DCPS (Decapping enzyme, scavenger), Chlorocebus sabaeus [A0A0D9S4J3]

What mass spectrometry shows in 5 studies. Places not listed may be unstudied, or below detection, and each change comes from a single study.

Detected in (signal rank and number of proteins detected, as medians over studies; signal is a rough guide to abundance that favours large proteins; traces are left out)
  Vero E6 cells [no. 840 of 5100 (2 studies, 530 to 1200)]
  COS-7 cells [no. 1300 of 7900 (1 study)]
  Vero E6 cells (Chlorocebus sabaeus with Severe acute respiratory syndrome coronavirus 2) [no. 1300 of 4300 (4 studies, 680 to 2000)]